Tryptophan-pathway and microbial metabolites in serum of healthy adults

Fasting serum from healthy adults, the control group of a gallstone study, was analysed with a targeted LC-MS/MS panel calibrated with standards. The panel covers tryptophan and its kynurenine and serotonin pathway products, along with gut-microbe-derived compounds such as indoles and phenyllactic acids, sphingoid bases, polyamines and a few organic acids.

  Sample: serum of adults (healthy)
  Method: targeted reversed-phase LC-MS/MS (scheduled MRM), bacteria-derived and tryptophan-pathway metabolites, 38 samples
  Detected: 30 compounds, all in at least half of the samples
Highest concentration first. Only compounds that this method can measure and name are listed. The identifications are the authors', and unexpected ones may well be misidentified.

1. Tryptophan
2. Ascorbic acid
3. Indoxyl sulfate
4. Succinic acid
5. Biliverdin
6. Kynurenine
7. S1P
8. Indole-3-acetic acid
9. Sphinganine 1-phosphate
10. 4-Hydroxyphenyllactic acid
11. Serotonin
12. Glutaric acid
13. 3-Hydroxykynurenine
14. Palmitamide
15. Benzoic acid
16. 3-Hydroxyanthranilic acid
17. Salicylic acid
18. 5-Methoxyindoleacetic acid
19. Phenyllactic acid
20. Sphinganine
21. N8-Acetylspermidine
22. Sphingosine
23. Methyl indole-3-acetate
24. Spermidine
25. Xanthurenic acid
26. Kynurenic acid
27. N-Formylkynurenine
28. Palmitoylethanolamide
29. Oleoylethanolamide
30. Phenylethylamine

Tryptophan is the most abundant compound in this panel, followed by ascorbic acid. Downstream kynurenine-pathway products, such as kynurenine, 3-hydroxykynurenine, xanthurenic and kynurenic acid, are present at much lower levels, as are microbial products such as indoxyl sulfate and indole-3-acetic acid. Only about thirty preselected compounds were measured, so rankings apply within this panel alone.